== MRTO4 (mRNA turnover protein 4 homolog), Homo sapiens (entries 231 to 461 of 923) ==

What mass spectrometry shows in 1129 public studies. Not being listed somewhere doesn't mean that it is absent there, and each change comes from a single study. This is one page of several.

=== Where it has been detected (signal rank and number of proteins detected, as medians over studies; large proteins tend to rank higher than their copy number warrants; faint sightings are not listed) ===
- Burkitt lymphoma tumor  no. 1100 of 4900 (1 study)
- A431/CCKBR cells  no. 920 of 3500 (1 study)
- HPB-ALL cells  no. 880 of 3200 (1 study)
- MDA-MB-231-LM2 cells  no. 1200 of 5600 (1 study)
- RPMI-8226 cells  no. 1200 of 6200 (2 studies, 580 to 1900)
- OCI-AML3 cells  no. 1000 of 4300 (3 studies, 990 to 1300)
- SW1463 cells  no. 1500 of 8600 (1 study)
- JSQ-3 cells  no. 900 of 3300 (1 study)
- glioblastoma cells  no. 1300 of 6400 (5 studies, 1200 to 3700)
- double-positive cells  no. 1200 of 5800 (1 study)
- osteoblasts  no. 1300 of 7100 (1 study)
- LN-229 cells  no. 860 of 2900 (1 study)
- IMR-90 cells  no. 1400 of 7500 (1 study)
- neural stem cells  no. 1500 of 8400 (2 studies, 1400 to 1600)
- EA.hy926 cells  no. 1400 of 7900 (2 studies, 1200 to 1600)
- HUVEC  no. 1300 of 6500 (5 studies, 1200 to 2000)
- SCC-25 cells  no. 920 of 3300 (1 study)
- KBM-7 cells  no. 1400 of 7500 (1 study)
- Panc-1 cells  no. 1200 of 5900 (7 studies, 900 to 1500)
- T24 cells  no. 1200 of 5700 (3 studies, 640 to 1800)
- bladder cancer cell lines  no. 1100 of 4900 (1 study)
- HSC-6 cells  no. 930 of 3200 (1 study)
- NUGC cells  no. 780 of 2200 (1 study)
- HFFF-TERT fibroblasts (Homo sapiens with Vaccinia virus)  no. 1400 of 6900 (2 studies, 1100 to 1600)
- T cells  no. 1100 of 4400 (5 studies, 550 to 1500)
- RH36 cells  no. 1100 of 4300 (1 study)
- 22Rv1 cells  no. 1200 of 5100 (9 studies, middle half 1000 to 1500)
- fibroblasts (Homo sapiens with Murine respirovirus)  no. 1400 of 7300 (1 study)
- KG-1a cells  no. 1300 of 6000 (1 study)
- 451Lu cells  no. 1100 of 4000 (1 study)
- iPSC-derived endothelial cells  no. 1400 of 6700 (1 study)
- U2OS cells  no. 1200 of 4800 (20 studies, middle half 780 to 1400)
- bone marrow mesenchymal stem cells  no. 1300 of 5500 (2 studies, 660 to 1900)
- SK-HEP-1 cells  no. 1000 of 3600 (1 study)
- SW48 cells  no. 990 of 3400 (1 study)
- telencephalic organoids  no. 1300 of 5900 (1 study)
- THP-1 cells  no. 1100 of 4400 (19 studies, middle half 890 to 1300)
- CD8+ CAR-T cells  no. 1400 of 6400 (1 study)
- D283 Med cells  no. 1700 of 9600 (1 study)
- MDA-MB-468 cells  no. 1300 of 5600 (5 studies, 1000 to 1600)
- 143B cells  no. 1200 of 4500 (1 study)
- LUHMES cells  no. 1200 of 4700 (2 studies, 460 to 1900)
- Huh1 cells  no. 1300 of 5900 (2 studies, 840 to 1800)
- liver sinusoidal endothelial cells  no. 1400 of 6800 (1 study)
- DU145 cells  no. 1400 of 6200 (2 studies, 900 to 1800)
- pelvis bone marrow  no. 1300 of 5500 (1 study)
- SQ20B cells  no. 990 of 3200 (1 study)
- colon organoids  no. 1500 of 7500 (1 study)
- OCI cells  no. 940 of 2900 (1 study)
- mobilized peripheral blood CD34+ cells  no. 1600 of 8300 (1 study)
- MCF7 and T47D cells  no. 1500 of 7400 (1 study)
- MDA-MB-231 cells  no. 1200 of 4500 (37 studies, middle half 900 to 1300)
- 1411H cells  no. 800 of 2100 (1 study)
- WPMY-1 cells  no. 970 of 3100 (1 study)
- VCaP cells  no. 1400 of 6300 (2 studies, 1300 to 1500)
- CHLA-266 cells  no. 920 of 2700 (1 study)
- MFM223 and MDA-MB-231 cells  no. 1500 of 6900 (1 study)
- ECRF24 cells  no. 1000 of 3300 (1 study)
- HFFF-TERT fibroblasts  no. 1500 of 6900 (2 studies, 1200 to 1700)
- rectal cancer  no. 1100 of 4000 (1 study)
- NCI-H292 cells  no. 1400 of 6000 (1 study)
- A549 cells (Homo sapiens with Simian adenovirus Y25 with Severe acute respiratory syndrome coronavirus 2)  no. 1400 of 6400 (1 study)
- C-28/I2 cells  no. 1100 of 3800 (1 study)
- KM12L4a cells  no. 1300 of 5600 (1 study)
- 1BR3-hTERT cells  no. 1500 of 7400 (1 study)
- OCI-AML5 cells  no. 1400 of 5900 (1 study)
- EBC-1 cells  no. 1500 of 7100 (1 study)
- OVSAHO cells  no. 1300 of 5000 (1 study)
- meninges  no. 1000 of 3100 (1 study)
- medulloblastoma  no. 1600 of 7700 (2 studies, 1400 to 1700)
- THP-1 macrophages  no. 1300 of 4800 (8 studies, middle half 1200 to 1400)
- AC16 cells  no. 1500 of 6500 (2 studies, 1400 to 1500)
- PC-3 and PC-3M cells  no. 930 of 2600 (1 study)
- OKF6/TERT1 cells  no. 1200 of 4100 (1 study)
- embryoid bodies  no. 1500 of 7200 (1 study)
- NCI-H2030 cells  no. 1400 of 5600 (2 studies, 1200 to 1500)
- HPAF-II cells  no. 1300 of 4900 (1 study)
- HMC3 cells  no. 1600 of 8100 (2 studies, 1200 to 2100)
- PC-3 cells  no. 1500 of 6400 (9 studies, middle half 1200 to 1800)
- H4 cells  no. 1300 of 5100 (1 study)
- SW480 and SW620 cells  no. 1100 of 3700 (1 study)
- brain microvascular endothelial cells  no. 1300 of 4900 (5 studies, 1200 to 2200)
- neurons  no. 1400 of 5800 (1 study)
- SK-N-SH cells  no. 1100 of 3300 (1 study)
- ventricular zone  no. 950 of 2600 (1 study)
- 786-O cells  no. 880 of 2200 (1 study)
- SaOS-2 cells  no. 1400 of 5400 (2 studies, 850 to 1900)
- OVCAR-8 cells  no. 1500 of 6000 (3 studies, 1100 to 2100)
- Ewing sarcoma cells  no. 1600 of 7300 (1 study)
- ABC-1 cells  no. 1100 of 3300 (1 study)
- brain endothelial cells  no. 1800 of 8500 (1 study)
- ACHN cells  no. 1100 of 3400 (1 study)
- pericytes  no. 1500 of 6500 (1 study)
- CD4+ CAR-T cells  no. 1400 of 5100 (1 study)
- MOLT-4 cells  no. 1400 of 5600 (2 studies, 1200 to 1700)
- metastatic pancreatic ductal adenocarcinoma tumor  no. 1600 of 7000 (1 study)
- Caki-1 cells  no. 900 of 2200 (3 studies, 740 to 1400)
- Panc 10.05 cells  no. 1400 of 5500 (1 study)
- CaOV3 cells  no. 1400 of 5000 (1 study)
- H1792 cells  no. 1000 of 2900 (1 study)
- cancer cell lines  no. 1600 of 6900 (2 studies, 1500 to 1700)
- KARPAS-45 cells  no. 1100 of 3400 (1 study)
- SK-N-SH cells (Homo sapiens with Japanese encephalitis virus)  no. 1100 of 3200 (1 study)
- leukemic stem/progenitor cells  no. 1700 of 7800 (1 study)
- MCF-7 cells  no. 1300 of 4700 (29 studies, middle half 860 to 1500)
- fibroblasts (Homo sapiens with human cytomegalovirus)  no. 1600 of 6600 (1 study)
- SiHa cells (Homo sapiens with Human papillomavirus type 16)  no. 1200 of 3900 (1 study)
- medulloblastoma tumor  no. 1800 of 8300 (1 study)
- MM.1S cells  no. 1500 of 5600 (8 studies, middle half 1100 to 1600)
- THP-1 macrophages (Homo sapiens with Vaccinia virus)  no. 1700 of 7200 (1 study)
- SK-N-SH cells (Homo sapiens with West Nile virus)  no. 1100 of 3200 (1 study)
- SCC61 cells  no. 1100 of 3300 (1 study)
- NCH82 cells  no. 1000 of 2600 (1 study)
- H1688 cells  no. 920 of 2200 (1 study)
- N/TERT keratinocytes  no. 1400 of 4700 (1 study)
- BPH1 cells  no. 790 of 1600 (1 study)
- Huh7 xenograft tumor (Homo sapiens with Mus musculus)  no. 1300 of 4400 (1 study)
- activated CD4+ T cells  no. 1200 of 3400 (1 study)
- decidua  no. 870 of 1900 (1 study)
- Caco-2 cells  no. 1400 of 5200 (5 studies, 960 to 3200)
- BJ-5ta cells  no. 1600 of 6400 (1 study)
- hTERT RPE-1 cells  no. 1700 of 7100 (3 studies, 1200 to 1900)
- Expi293F cells  no. 1200 of 3400 (1 study)
- epidermis  no. 1000 of 2600 (1 study)
- placenta barrier model  no. 1700 of 7000 (1 study)
- ALL-SIL cells  no. 1200 of 3300 (1 study)
- BT-474 cells  no. 1500 of 5800 (4 studies, 930 to 1800)
- MOLT-16 cells  no. 1200 of 3400 (1 study)
- NCI-H838 cells  no. 1100 of 3100 (1 study)
- ERα-CALUX cells  no. 1400 of 4700 (1 study)
- urothelial tumoroids  no. 1300 of 3800 (1 study)
- ARPE-19 cells  no. 1700 of 6600 (2 studies, 1600 to 1700)
- SK-OV-3 cells  no. 1400 of 4800 (3 studies, 1300 to 1500)
- AML cells  no. 1600 of 5800 (4 studies, 550 to 2300)
- neuroepithelial stem cells  no. 1200 of 3200 (1 study)
- NB4 cells  no. 1500 of 4900 (2 studies, 1200 to 1700)
- HaCaT cells  no. 1200 of 3200 (8 studies, middle half 880 to 1300)
- colorectal adenoma  no. 1500 of 5200 (2 studies, 1200 to 1900)
- LS1034 cells  no. 1900 of 7900 (1 study)
- iPSC-derived cardiomyocytes  no. 1600 of 6000 (7 studies, 640 to 3800)
- naive T cells  no. 1500 of 5400 (1 study)
- LM3 cells  no. 1500 of 5300 (1 study)
- low-grade serous ovarian carcinoma cell lines  no. 1600 of 5500 (1 study)
- T47D cells  no. 1500 of 4800 (7 studies, 840 to 2200)
- RPE1 cells  no. 1300 of 3800 (4 studies, 510 to 1700)
- induced regulatory T cells  no. 1300 of 3500 (1 study)
- pericytes (Homo sapiens with Human immunodeficiency virus 1 with Severe acute respiratory syndrome coronavirus 2)  no. 1700 of 6500 (1 study)
- HFFF-TERT fibroblasts (Homo sapiens with human cytomegalovirus)  no. 1600 of 5800 (1 study)
- skeletal muscle  no. 1300 of 3800 (4 studies, 640 to 3500)
- U-87 MG cells  no. 1500 of 5200 (4 studies, 820 to 1900)
- kidney endothelial cells  no. 2000 of 8500 (1 study)
- LNCaP cells  no. 1700 of 6000 (7 studies, 500 to 2500)
- pelvis  no. 1600 of 5400 (1 study)
- A549 cells (Homo sapiens with Severe acute respiratory syndrome coronavirus 2)  no. 1400 of 4100 (4 studies, 980 to 2000)
- HGEK-16 gingival keratinocytes (Homo sapiens with Aggregatibacter aphrophilus)  no. 1200 of 3300 (1 study)
- 2102Ep cells  no. 1200 of 3200 (1 study)
- NIH:OVCAR-3 cells  no. 1500 of 4900 (1 study)
- aortic endothelial cells  no. 2000 of 8600 (1 study)
- adipose-derived stem cells  no. 1200 of 3100 (1 study)
- cancer-associated fibroblasts  no. 1800 of 6700 (2 studies, 800 to 2700)
- HBEC3-KT cells  no. 1500 of 4600 (1 study)
- embryo  no. 750 of 1200 (1 study)
- chronic lymphocytic leukemia cells  no. 1400 of 4000 (2 studies, 200 to 2600)
- VM-Cub-1 cells  no. 1100 of 2400 (1 study)
- iPSC-derived astrocytes  no. 1800 of 6900 (3 studies, 1700 to 2300)
- HGEK-16 gingival keratinocytes (Homo sapiens with Aggregatibacter aphrophilus with Aggregatibacter actinomycetemcomitans)  no. 1300 of 3300 (1 study)
- iPS cells  no. 1300 of 3400 (5 studies, 850 to 1500)
- SiHa cells  no. 840 of 1400 (1 study)
- synovial membrane  no. 1900 of 7000 (1 study)
- triple-negative breast cancer cells  no. 1100 of 2300 (1 study)
- foreskin fibroblasts  no. 1900 of 7200 (1 study)
- ML-2 cells  no. 1700 of 5800 (1 study)
- lung endothelial cells  no. 2100 of 8500 (1 study)
- SeAx cells  no. 1300 of 3500 (1 study)
- endothelial colony forming cells  no. 2100 of 8300 (1 study)
- PEER cells  no. 1300 of 3400 (1 study)
- Capan-2 cells  no. 1400 of 3700 (2 studies, 1300 to 1500)
- cholangiocytes  no. 2000 of 7500 (1 study)
- pericytes (Homo sapiens with Severe acute respiratory syndrome coronavirus 2)  no. 1800 of 6500 (1 study)
- keratinocytes  no. 1500 of 4200 (4 studies, 1100 to 2200)
- RC-K8 cells  no. 2000 of 7800 (1 study)
- glioblastoma primary cells  no. 1300 of 3200 (1 study)
- SK-N-BE(2) cells  no. 1900 of 6600 (2 studies, 910 to 2800)
- HSMM-C3 cells  no. 1500 of 4100 (1 study)
- C-33 A cells  no. 860 of 1400 (1 study)
- cardiac organoids  no. 1900 of 6600 (1 study)
- HGEK-16 gingival keratinocytes (Homo sapiens with Aggregatibacter actinomycetemcomitans)  no. 1300 of 3300 (1 study)
- pancreatic cancer cells  no. 1800 of 6300 (3 studies, 530 to 2200)
- peripheral blood leukocytes  no. 1500 of 4100 (1 study)
- Caki-2 cells  no. 1300 of 3300 (1 study)
- lung microvascular endothelial cells  no. 1600 of 4600 (1 study)
- 3D bone model  no. 1400 of 3300 (1 study)
- A-498 cells  no. 1700 of 5300 (2 studies, 1500 to 1900)
- BxPC-3 cells  no. 1400 of 3300 (3 studies, 1300 to 1400)
- induced neurons  no. 2000 of 7000 (4 studies, 350 to 2900)
- HGEK-16 gingival keratinocytes  no. 1300 of 3100 (1 study)
- lentoid bodies  no. 2200 of 8700 (1 study)
- RPTEC/TERT1 cells  no. 1400 of 3300 (2 studies, 1200 to 1500)
- HSB-2 cells  no. 1400 of 3300 (1 study)
- memory T cells  no. 1800 of 5500 (1 study)
- differentiated neural progenitor cells  no. 1800 of 5900 (1 study)
- HPDE cells  no. 1200 of 2500 (1 study)
- urothelial tumor cells  no. 1500 of 3700 (1 study)
- iPSC-derived neuronal cells  no. 2100 of 7600 (1 study)
- H4 neuroglioma cells  no. 1400 of 3500 (1 study)
- skin  no. 1700 of 5200 (3 studies, 1500 to 2800)
- Ishikawa cells  no. 1800 of 5400 (2 studies, 1500 to 2000)
- Hep3B2.1-7 cells  no. 2000 of 6600 (1 study)
- Merkel cell carcinoma xenograft tumor (Homo sapiens with Mus musculus)  no. 2500 of 11000 (1 study)
- prostate  no. 1500 of 3800 (2 studies, 78 to 2900)
- breast cell lines  no. 1200 of 2300 (1 study)
- MRC-5 cells  no. 1700 of 4700 (2 studies, 740 to 2600)
- mesangial cells  no. 2000 of 6800 (1 study)
- H1975 cells  no. 1300 of 3000 (1 study)
- iPSC-derived myoblasts  no. 1800 of 5700 (1 study)
- cerebral organoids  no. 1800 of 5700 (8 studies, middle half 1300 to 2200)
- dermal lymphatic endothelial cells  no. 1700 of 4600 (1 study)
- HCCLM3 cells  no. 1900 of 5800 (1 study)
- lung  no. 1900 of 5800 (5 studies, 1600 to 3700)
- U251 cells  no. 1800 of 5400 (3 studies)
- trophectoderm stem cells  no. 1300 of 3000 (1 study)
- neural stem cell spheroids  no. 1300 of 2600 (1 study)
- skin tumor  no. 2000 of 6500 (1 study)
- WM-266-4 cells  no. 1200 of 2500 (1 study)
- B cells  no. 1700 of 4900 (2 studies, 1100 to 2300)
- olfactory neuroepithelial cells  no. 1300 of 2900 (1 study)
- jejunal enteroids  no. 2000 of 6700 (1 study)
- BT-20 cells  no. 1900 of 6000 (2 studies, 1800 to 2000)
- testis  no. 1500 of 3900 (2 studies, 230 to 2800)
- H226 cells  no. 1400 of 3100 (1 study)
- pancreatic stellate cells  no. 1600 of 4200 (1 study)